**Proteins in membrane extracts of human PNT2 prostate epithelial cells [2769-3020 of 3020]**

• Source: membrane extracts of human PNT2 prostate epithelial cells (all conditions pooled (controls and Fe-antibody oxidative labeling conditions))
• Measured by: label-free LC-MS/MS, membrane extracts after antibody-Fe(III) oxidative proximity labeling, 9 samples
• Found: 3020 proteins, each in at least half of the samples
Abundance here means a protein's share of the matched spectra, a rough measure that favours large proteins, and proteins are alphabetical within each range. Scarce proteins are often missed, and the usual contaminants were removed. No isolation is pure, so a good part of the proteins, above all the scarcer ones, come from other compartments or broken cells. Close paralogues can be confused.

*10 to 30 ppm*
ATP-binding cassette sub-family B member 10, mitochondrial (ABCB10); Lysosomal cobalamin transporter ABCD4 (ABCD4); Peroxisomal acyl-coenzyme A oxidase 3 (ACOX3); Uncharacterized aarF domain-containing protein kinase 2 (ADCK2); ATPase family gene 2 protein homolog A (AFG2A); 1-acyl-sn-glycerol-3-phosphate acyltransferase gamma (AGPAT3); 1-acyl-sn-glycerol-3-phosphate acyltransferase epsilon (AGPAT5); Anterior gradient protein 2 homolog (AGR2); A-kinase anchor protein 8 (AKAP8); UDP-N-acetylglucosamine transferase subunit ALG14 (ALG14); Annexin A9 (ANXA9); AP-1 complex subunit sigma-1A (AP1S1); Rho GTPase-activating protein 35 (ARHGAP35); V-type proton ATPase subunit F (ATP6V1F); Phospholipid-transporting ATPase IB (ATP8A2); Attractin (ATRN).
Ataxin-2 (ATXN2); Bcl2-associated agonist of cell death (BAD); Butyrophilin subfamily 2 member A1 (BTN2A1); Protein Njmu-R1 (C17orf75); Nuclear nucleic acid-binding protein C1D (C1D); Calmodulin-regulated spectrin-associated protein 3 (CAMSAP3); Calpain-5 (CAPN5); Calpain small subunit 1 (CAPNS1); Coiled-coil domain-containing protein 124 (CCDC124); Coiled-coil domain-containing protein 137 (CCDC137); Cyclin-H (CCNH); CD2-associated protein (CD2AP); CDC42 small effector protein 2 (CDC42SE2); Cell division control protein 45 homolog (CDC45); Cadherin-2 (CDH2/CDH4); Mitochondrial tRNA methylthiotransferase CDK5RAP1 (CDK5RAP1).
Chromodomain Y-like protein (CDYL); Major centromere autoantigen B (CENPB); Centrosomal protein 43 (CEP43); Centrin-2 (CETN2); Carbohydrate sulfotransferase 12 (CHST12); Calcium and integrin-binding protein 1 (CIB1); CDGSH iron-sulfur domain-containing protein 1 (CISD1); Chloride channel protein 2 (CLCN2); Calmin (CLMN); CKLF-like MARVEL transmembrane domain-containing protein 6 (CMTM6); Conserved oligomeric Golgi complex subunit 5 (COG5); COMM domain-containing protein 9 (COMMD9); COP9 signalosome complex subunit 7a (COPS7A); Cysteine-rich C-terminal protein 1 (CRCT1); Beta/gamma crystallin domain-containing protein 2 (CRYBG2); Cold shock domain-containing protein E1 (CSDE1).
Cathepsin B (CTSB); Plasma membrane ascorbate-dependent reductase CYBRD1 (CYBRD1); Disabled homolog 2-interacting protein (DAB2IP); Drebrin (DBN1); mRNA-decapping enzyme 1A (DCP1A); Diacylglycerol kinase epsilon (DGKE); 2-oxoadipate dehydrogenase complex component E1 (DHTKD1); Diablo IAP-binding mitochondrial protein (DIABLO); Enoyl-CoA hydratase, mitochondrial (ECHS1); Very long chain fatty acid elongase 2 (ELOVL2); Ectonucleoside triphosphate diphosphohydrolase 6 (ENTPD6); GTPase Era, mitochondrial (ERAL1); Electron transfer flavoprotein subunit alpha, mitochondrial (ETFA); Persulfide dioxygenase ETHE1, mitochondrial (ETHE1); Envoplakin (EVPL); Nuclease EXOG, mitochondrial (EXOG).
Exosome complex component RRP41 (EXOSC4); Exosome complex component RRP46 (EXOSC5); Oxaloacetate tautomerase FAHD1, mitochondrial (FAHD1); Membrane protein FAM174B (FAM174B); Protein FAM234B (FAM234B); IgG receptor FcRn large subunit p51 (FCGRT); Mitochondrial fission 1 protein (FIS1); Fragile X messenger ribonucleoprotein 1 (FMR1); FERM domain-containing protein 5 (FRMD5); Frizzled-2 (FZD2); Polypeptide N-acetylgalactosaminyltransferase 11 (GALNT11); Polypeptide N-acetylgalactosaminyltransferase 4 (GALNT4); Gem-associated protein 2 (GEMIN2); Elongation factor G, mitochondrial (GFM1); PDZ domain-containing protein GIPC1 (GIPC1); Gap junction alpha-5 protein (GJA5).
Gap junction beta-5 protein (GJB5); D-glucuronyl C5-epimerase (GLCE); Glomulin (GLMN); Guanine nucleotide-binding protein G(I)/G(S)/G(O) subunit gamma-10 (GNG10); Aspartate aminotransferase, mitochondrial (GOT2); Glypican-1 (GPC1); Integral membrane protein GPR180 (GPR180); Huntingtin-interacting protein 1 (HIP1); Heterogeneous nuclear ribonucleoprotein L-like (HNRNPLL); Heat shock factor-binding protein 1 (HSBP1); Estradiol 17-beta-dehydrogenase 11 (HSD17B11); Heat shock 70 kDa protein 14 (HSPA14); Basement membrane-specific heparan sulfate proteoglycan core protein (HSPG2); Antiviral innate immune response effector IFIT1 (IFIT1); Inositol polyphosphate-5-phosphatase A (INPP5A); Interleukin-1 receptor-associated kinase 1 (IRAK1).
Insulin receptor substrate 2 (IRS2); T-cell immunomodulatory protein (ITFG1); Protein JTB (JTB); Keratinocyte-associated transmembrane protein 2 (KCT2); Lysine-specific histone demethylase 1A (KDM1A); Alpha-ketoglutarate dehydrogenase component 4 (KGD4); Lysosomal-associated transmembrane protein 4A (LAPTM4A); Leucine--tRNA ligase, mitochondrial (LARS2); Lethal(2) giant larvae protein homolog 1 (LLGL1); Leucine-rich repeat and calponin homology domain-containing protein 4 (LRCH4); Cell growth-regulating nucleolar protein (LYAR); Mitotic spindle assembly checkpoint protein MAD1 (MAD1L1); MARVEL domain-containing protein 2 (MARVELD2); Nucleotidyltransferase MB21D2 (MB21D2); Methyl-CpG-binding domain protein 3 (MBD3); Methylcrotonoyl-CoA carboxylase subunit alpha, mitochondrial (MCCC1).
Mediator of DNA damage checkpoint protein 1 (MDC1); MTOR-associated protein MEAK7 (MEAK7); Major facilitator superfamily domain-containing protein 12 (MFSD12); Major facilitator superfamily domain-containing protein 6 (MFSD6); MICOS complex subunit MIC10 (MICOS10); Mitoguardin 1 (MIGA1); Myeloid leukemia factor 2 (MLF2); Mortality factor 4-like protein 1 (MORF4L1); Large ribosomal subunit protein uL13m (MRPL13); Large ribosomal subunit protein uL14m (MRPL14); Large ribosomal subunit protein uL18m (MRPL18); Small ribosomal subunit protein bS21m (MRPS21); Small ribosomal subunit protein uS3m (MRPS24); Small ribosomal subunit protein mS31 (MRPS31); Small ribosomal subunit protein bS6m (MRPS6); NADH-ubiquinone oxidoreductase chain 1 (MT-ND1).
Mucin-1 (MUC1); Condensin-2 complex subunit H2 (NCAPH2); NADH dehydrogenase [ubiquinone] 1 alpha subcomplex subunit 7 (NDUFA7); Neuronal growth regulator 1 (NEGR1); Neurogenic locus notch homolog protein 2 (NOTCH2); NPC intracellular cholesterol transporter 2 (NPC2); RNA cytosine C(5)-methyltransferase NSUN2 (NSUN2); Inositol polyphosphate 5-phosphatase OCRL (OCRL); Calcium release-activated calcium channel protein 1 (ORAI1); Prolyl 4-hydroxylase subunit alpha-1 (P4HA1); Prolyl 4-hydroxylase subunit alpha-2 (P4HA2); Bifunctional 3'-phosphoadenosine 5'-phosphosulfate synthase 1 (PAPSS1); Poly [ADP-ribose] polymerase 2 (PARP2); Protein-L-isoaspartate(D-aspartate) O-methyltransferase (PCMT1); Protein pelota homolog (PELO); Peroxisomal ATPase PEX1 (PEX1).
Phosphatidylserine decarboxylase proenzyme, mitochondrial (PISD); Plakophilin-1 (PKP1); Urokinase plasminogen activator surface receptor (PLAUR); Phospholipid phosphatase 1 (PLPP1); Polyisoprenoid diphosphate/phosphate phosphohydrolase PLPP6 (PLPP6); DNA polymerase alpha subunit B (POLA2); DNA-directed RNA polymerases I and III subunit RPAC1 (POLR1C); DNA-directed RNA polymerase II subunit RPB1 (POLR2A); DNA-directed RNA polymerases I, II, and III subunit RPABC3 (POLR2H); Peptidyl-prolyl cis-trans isomerase H (PPIH); Protoporphyrinogen oxidase (PPOX); Palmitoyl-protein thioesterase 1 (PPT1); Interferon-inducible double-stranded RNA-dependent protein kinase activator A (PRKRA); Protein arginine N-methyltransferase 3 (PRMT3); Mitochondrial ribonuclease P catalytic subunit (PRORP); Phosphoribosyl pyrophosphate synthase-associated protein 1 (PRPSAP1).
Proteasome activator complex subunit 2 (PSME2); Proteasome assembly chaperone 2 (PSMG2); Prostaglandin E synthase 2 (PTGES2); Protein tyrosine phosphatase type IVA 1 (PTP4A1); Tyrosine-protein phosphatase non-receptor type 9 (PTPN9); Ras-related protein Rab-17 (RAB17); Ras-related protein Rab-23 (RAB23); Ras-related protein Rab-2B (RAB2B); Ras-related protein Rab-33B (RAB33B); RAF proto-oncogene serine/threonine-protein kinase (RAF1); Ras and Rab interactor 1 (RIN1); Small ribosomal subunit protein eS4, Y isoform 2 (RPS4Y2); RRP15-like protein (RRP15); RNA 3'-terminal phosphate cyclase (RTCA); Protein strawberry notch homolog 1 (SBNO1); Sec1 family domain-containing protein 2 (SCFD2).
Protein SCO2 homolog, mitochondrial (SCO2); Epimerase family protein SDR39U1 (SDR39U1); Selenoprotein F (SELENOF); Selenoprotein S (SELENOS); Selenide, water dikinase 1 (SEPHS1); Septin-6 (SEPTIN6); 14-3-3 protein sigma (SFN); Solute carrier family 15 member 4 (SLC15A4); Excitatory amino acid transporter 1 (SLC1A3); UDP-galactose translocator (SLC35A2); Neutral amino acid uniporter 4 (SLC36A4); Zinc transporter ZIP1 (SLC39A1); Zinc transporter ZIP11 (SLC39A11); Zinc transporter ZIP3 (SLC39A3); Proton-coupled folate transporter (SLC46A1); Sugar transporter SWEET1 (SLC50A1).
Histone-lysine N-methyltransferase SMYD3 (SMYD3); Small nuclear ribonucleoprotein F (SNRPF); Sorting nexin-1 (SNX1); Spartin (SPART); Cytospin-A (SPECC1L); Mitochondrial inner membrane m-AAA protease component paraplegin (SPG7); 28S rRNA (uridine-N(3))-methyltransferase (SPOUT1); S1 RNA-binding domain-containing protein 1 (SRBD1); Signal recognition particle 9 kDa protein (SRP9); Single-stranded DNA-binding protein, mitochondrial (SSBP1); Starch-binding domain-containing protein 1 (STBD1); Succinate--CoA ligase [ADP/GDP-forming] subunit alpha, mitochondrial (SUCLG1); Small ubiquitin-related modifier 1 (SUMO1); Small ubiquitin-related modifier 2 (SUMO2); Synaptic vesicle glycoprotein 2A (SV2A); Protein TEX261 (TEX261).
Protransforming growth factor alpha (TGFA); Transforming growth factor-beta-induced protein ig-h3 (TGFBI); Cytotoxic granule associated RNA binding protein TIA1 (TIA1); Mitochondrial import inner membrane translocase subunit Tim9 (TIMM9); Transmembrane protein 127 (TMEM127); Transmembrane protein 181 (TMEM181); Transmembrane protein 184C (TMEM184C); Transmembrane protein 223 (TMEM223); Transmembrane protein 238 (TMEM238); Transmembrane protein 51 (TMEM51); Transmembrane protein 9B (TMEM9B); Tumor necrosis factor receptor superfamily member 10B (TNFRSF10B); Non-receptor tyrosine-protein kinase TNK1 (TNK1); Tensin-4 (TNS4); Torsin-1A (TOR1A); Tripeptidyl-peptidase 1 (TPP1).
Targeting protein for Xklp2 (TPX2); Three-prime repair exonuclease 1 (TREX1); E3 ubiquitin-protein ligase TRIM56 (TRIM56); Cdc42-interacting protein 4 (TRIP10); Thyroid receptor-interacting protein 11 (TRIP11); Thioredoxin domain-containing protein 12 (TXNDC12); Ubiquitin-associated protein 2 (UBAP2); Ubiquitin-conjugating enzyme E2 E1 (UBE2E1/UBE2E2); Ubiquitin-conjugating enzyme E2 Z (UBE2Z); Ubiquitin-fold modifier 1 (UFM1); UL16-binding protein 3 (ULBP3); Ubiquinol-cytochrome c reductase complex assembly factor 2 (UQCC2); Cytochrome b-c1 complex subunit 10 (UQCR11); Ubiquitin carboxyl-terminal hydrolase 22 (USP22); rRNA-processing protein UTP23 homolog (UTP23); Vesicle-associated membrane protein 4 (VAMP4).
Vinculin (VCL); Spermatogenesis-defective protein 39 homolog (VIPAS39); Very low-density lipoprotein receptor (VLDLR); Vacuolar protein-sorting-associated protein 25 (VPS25); Vacuolar protein sorting-associated protein 33B (VPS33B); Actin-binding protein WASF2 (WASF2); WD repeat and HMG-box DNA-binding protein 1 (WDHD1); GATOR2 complex protein WDR59 (WDR59); Palmitoyltransferase ZDHHC4 (ZDHHC4); Protrudin (ZFYVE27); BUB3-interacting and GLEBS motif-containing protein ZNF207 (ZNF207); Cytoplasmic 60S subunit biogenesis factor ZNF622 (ZNF622).